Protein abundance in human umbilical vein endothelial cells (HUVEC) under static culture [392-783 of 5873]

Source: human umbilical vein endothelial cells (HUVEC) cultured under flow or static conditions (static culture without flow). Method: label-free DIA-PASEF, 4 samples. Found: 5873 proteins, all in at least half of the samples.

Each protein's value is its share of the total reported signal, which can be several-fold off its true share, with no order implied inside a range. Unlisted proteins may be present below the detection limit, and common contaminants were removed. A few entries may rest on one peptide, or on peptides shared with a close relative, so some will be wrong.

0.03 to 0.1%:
ABCB6 [Q9NP58]
ACADVL [P49748]
ACAT1 [P24752]
ACOT9 [Q9Y305]
ACTBL2 [Q562R1]
ACTN4 [O43707]
ACTR1A [P61163]
ADSS2 [P30520]
AHCY [P23526]
AKAP12 [Q02952]
AKR1B1 [P15121]
ALDH1A1 [P00352]
ALDH7A1 [P49419]
ALYREF [Q86V81]
ANKS1B [Q7Z6G8]
ANPEP [P15144]
AP2S1 [P53680]
APEX1 [P27695]
API5 [Q9BZZ5]
ARCN1 [P48444]
ARF4 [P18085]
ARL6IP5 [O75915]
ARPC1B [O15143]
ARPC3 [O15145]
ATAD3A [Q9NVI7]
ATP5F1D [P30049]
ATP5PD [O75947]
ATP5PF [P18859]
BASP1 [P80723]
BAX [Q07812]
BCAP31 [P51572]
BZW1 [Q7L1Q6]
CAND1 [Q86VP6]
CAPN1 [P07384]
CAPNS1 [P04632]
CAPZA2 [P47755]
CAVIN2 [O95810]
CD59 [P13987]
CD9 [P21926]
CDV3 [Q9UKY7]
CLTA [P09496]
CNDP2 [Q96KP4]
CNN2 [Q99439]
COLGALT1 [Q8NBJ5]
COPA [P53621]
COPB1 [P53618]
COPB2 [P35606]
COPG1 [Q9Y678]
CORO1C [Q9ULV4]
COTL1 [Q14019]
COX4I1 [P13073]
COX7A2 [P14406]
CPSF6 [Q16630]
CSE1L [P55060]
CTNNA1 [P35221]
CTSZ [Q9UBR2]
CTTN [Q14247]
CYB5B [O43169]
CYCS [P99999]
CYFIP1 [Q7L576]
DARS1 [P14868]
DBI [P07108]
DBN1 [Q16643]
DCTN2 [Q13561]
DDAH2 [O95865]
DDB1 [Q16531]
DDX5 [P17844]
DECR1 [Q16698]
DHX15 [O43143]
DLST [P36957]
DPYSL3 [Q14195]
DSTN [P60981]
DYNC1H1 [Q14204]
EHD1 [Q9H4M9]
EIF2S1 [P05198]
EIF3C [Q99613]
EIF3F [O00303]
EIF4A3 [P38919]
ELAVL1 [Q15717]
ENG [P17813]
EPRS1 [P07814]
ERGIC1 [Q969X5]
ERP29 [P30040]
ERP44 [Q9BS26]
ESD [P10768]
ETF1 [P62495]
EWSR1 [Q01844]
EZR [P15311]
FERMT3 [Q86UX7]
FH [P07954]
FKBP10 [Q96AY3]
FKBP3 [Q00688]
FUBP1 [Q96AE4]
FUS [P35637]
G3BP1 [Q13283]
GARS1 [P41250]
GART [P22102]
GLB1 [P16278]
GLS [O94925]
GSN [P06396]
GSTK1 [Q9Y2Q3]
GXYLT1 [Q4G148]
HDGF [P51858]
HINT1 [P49773]
HNRNPA0 [Q13151]
HNRNPDL [O14979]
HNRNPH3 [P31942]
HSD17B4 [P51659]
HSPG2 [P98160]
HYOU1 [Q9Y4L1]
IARS1 [P41252]
ICAM2 [P13598]
IDH1 [O75874]
IGF2BP1 [Q9NZI8]
IMMT [Q16891]
IPO5 [O00410]
IPO7 [O95373]
KARS1 [Q15046]
KHDRBS1 [Q07666]
KHSRP [Q92945]
LAMB1 [P07942]
LAMP2 [P13473]
LAP3 [P28838]
LARS1 [Q9P2J5]
LMAN1 [P49257]
LRRC8A [Q8IWT6]
MAPK1 [P28482]
MAPRE1 [Q15691]
MARS1 [P56192]
MAT2A [P31153]
MAT2B [Q9NZL9]
MCM7 [P33993]
MGP [P08493]
MMP14 [P50281]
MMRN2 [Q9H8L6]
MOGS [Q13724]
MRPL46 [Q9H2W6]
MT-ATP6 [P00846]
MTCL1 [Q9Y4B5]
MTHFD1 [P11586]
MYDGF [Q969H8]
MYO1C [O00159]
NAGK [Q9UJ70]
NAP1L1 [P55209]
NAP1L4 [Q99733]
NARS1 [O43776]
NDUFS1 [P28331]
NNMT [P40261]
NPM1 [P06748]
OLA1 [Q9NTK5]
OTUB1 [Q96FW1]
PA2G4 [Q9UQ80]
PAFAH1B1 [P43034]
PARK7 [Q99497]
PARP1 [P09874]
PCBP1 [Q15365]
PCBP2 [Q15366]
PCNA [P12004]
PDCD6IP [Q8WUM4]
PDLIM1 [O00151]
PDLIM5 [Q96HC4]
PDLIM7 [Q9NR12]
PFKM [P08237]
PHB2 [Q99623]
PLD3 [Q8IV08]
PLIN3 [O60664]
PLOD2 [O00469]
PLOD3 [O60568]
PLPBP [O94903]
PODXL [O00592]
PPA1 [Q15181]
PPP2CB/PPP2CA [P62714]
PRDX3 [P30048]
PRMT1 [Q99873]
PROCR [Q9UNN8]
PRPF19 [Q9UMS4]
PSMA2 [P25787]
PSMA3 [P25788]
PSMA5 [P28066]
PSMB1 [P20618]
PSMB2 [P49721]
PSMB3 [P49720]
PSMB4 [P28070]
PSMB5 [P28074]
PSMB6 [P28072]
PSMB7 [Q99436]
PSMC1 [P62191]
PSMC2 [P35998]
PSMC3 [P17980]
PSMC4 [P43686]
PSMC5 [P62195]
PSMD11 [O00231]
PSMD3 [O43242]
PSMD4 [P55036]
PSMD6 [Q15008]
PSME1 [Q06323]
PSME2 [Q9UL46]
PTBP1 [P26599]
QARS1 [P47897]
RAB43 [Q86YS6]
RAB6A [P20340]
RAD23B [P54727]
RALY [Q9UKM9]
RARS1 [P54136]
RBBP4 [Q09028]
RBM14 [Q96PK6]
RCN3 [Q96D15]
RHOA [P61586]
RNPEP [Q9H4A4]
RPL10 [P27635]
RPL28 [P46779]
RPL30 [P62888]
RPL9 [P32969]
RPS10 [P46783]
RPS12 [P25398]
RPS17 [P08708]
RPS23 [P62266]
RPS26 [P62854]
RPS27L [Q71UM5]
RRBP1 [Q9P2E9]
RSU1 [Q15404]
RTCB [Q9Y3I0]
RUVBL1 [Q9Y265]
S100A10 [P60903]
S100A13 [Q99584]
SAR1A [Q9NR31]
SARNP [P82979]
SARS1 [P49591]
SASH1 [O94885]
SEC22B [O75396]
SEC61A1 [P61619]
SEC61B [P60468]
SEPTIN2 [Q15019]
SEPTIN9 [Q9UHD8]
SERBP1 [Q8NC51]
SF3B2 [Q13435]
SF3B3 [Q15393]
SFXN3 [Q9BWM7]
SH3BGRL [O75368]
SH3GL1 [Q99961]
SHMT2 [P34897]
SHROOM2 [Q13796]
SNAP23 [O00161]
SNRPD1 [P62314]
SNRPD2 [P62316]
SNRPD3 [P62318]
SPTAN1 [Q13813]
SRM [P19623]
SRSF2 [Q01130]
SRSF6 [Q13247]
SSR3 [Q9UNL2]
SSR4 [P51571]
STRAP [Q9Y3F4]
STRBP [Q96SI9]
TAF15 [Q92804]
TFG [Q92734]
TLN1 [Q9Y490]
TMED9 [Q9BVK6]
TMEM109 [Q9BVC6]
TMEM123 [Q8N131]
TMPO [P42166]
TNPO1 [Q92973]
TOMM22 [Q9NS69]
TPD52L2 [O43399]
TPM1 [P09493]
TRA2B [P62995]
TRIM56 [Q9BRZ2]
TSPO [P30536]
TST [Q16762]
TUT4 [Q5TAX3]
TXNDC12 [O95881]
TXNDC17 [Q9BRA2]
U2AF2 [P26368]
UBE2K [P61086]
UBE2V1 [Q13404]
UGGT1 [Q9NYU2]
USP14 [P54578]
USP5 [P45974]
VARS1 [P26640]
VDAC3 [Q9Y277]
VPS26A [O75436]
VPS35 [Q96QK1]
WARS1 [P23381]
YBX3 [P16989]

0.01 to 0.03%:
AARS1 [P49588]
ACO2 [Q99798]
AGFG1 [P52594]
AHSA1 [O95433]
AK3 [Q9UIJ7]
AKR1A1 [P14550]
ALDH18A1 [P54886]
ANXA4 [P09525]
AP2M1 [Q96CW1]
ATP6V1A [P38606]
BUB3 [O43684]
CEP63 [Q96MT8]
CNIH4 [Q9P003]
COPE [O14579]
COX6C [P09669]
CRTAP [O75718]
CTNNB1 [P35222]
CTNND1 [O60716]
DLAT [P10515]
DYNC1LI2 [O43237]
DYNLRB1 [Q9NP97]
DYSF [O75923]
ECH1 [Q13011]
EIF2S2 [P20042]
EIF3A [Q14152]
EIF3E [P60228]
EIF3G [O75821]
EIF3I [Q13347]
EIF3K [Q9UBQ5]
EIF4G1 [Q04637]
EPB41L3 [Q9Y2J2]
ERO1A [Q96HE7]
ESYT1 [Q9BSJ8]
ETFB [P38117]
F11R [Q9Y624]
FARSB [Q9NSD9]
FBL [P22087]
GBE1 [Q04446]
GLG1 [Q92896]
GLRX3 [O76003]
GNA11 [P29992]
GSPT1 [P15170]
HARS1 [P12081]
HDAC1 [Q13547]
HLA-B [P01889]
HNRNPR [O43390]
HPRT1 [P00492]
HSD17B12 [Q53GQ0]
HSPH1 [Q92598]
IGF2BP2 [Q9Y6M1]
IKBIP [Q70UQ0]
KIF5B [P33176]
LETM1 [O95202]
LIMA1 [Q9UHB6]
LPP [Q93052]
LRPPRC [P42704]
LTA4H [P09960]
LXN [Q9BS40]
LYPLA1 [O75608]
MAPRE2 [Q15555]
MBOAT7 [Q96N66]
MPST [P25325]
MRPL12 [P52815]
MYH10 [P35580]
NEDD8 [Q15843]
NUDC [Q9Y266]
NUDT4 [Q9NZJ9]
NUDT4B [A0A024RBG1]
NUTF2 [P61970]
PAPSS2 [O95340]
PDHA1 [P08559]
PDIA5 [Q14554]
PDLIM4 [P50479]
PFDN2 [Q9UHV9]
PGM2 [Q96G03]
PITPNB [P48739]
PPP2R2A [P63151]
PPP3CA [Q08209]
PRPF8 [Q6P2Q9]
PSMD1 [Q99460]
PSMD13 [Q9UNM6]
PSMD2 [Q13200]
PSMD8 [P48556]
PTPN1 [P18031]
PYGL [P06737]
RALA [P11233]
RANBP1 [P43487]
RBM8A [Q9Y5S9]
RECQL [P46063]
RPL21 [P46778]
RPL38 [P63173]
RRAS [P10301]
RTRAF [Q9Y224]
SEC11A [P67812]
SEC23A [Q15436]
SEPTIN7 [Q16181]
SLC25A1 [P53007]
SNCA [P37840]
SNRPA1 [P09661]
SNX3 [O60493]
SPCS2 [Q15005]
SSBP1 [Q04837]
TFRC [P02786]
TMEM43 [Q9BTV4]
TXNL1 [O43396]
UGDH [O60701]
UGP2 [Q16851]
UQCRC2 [P22695]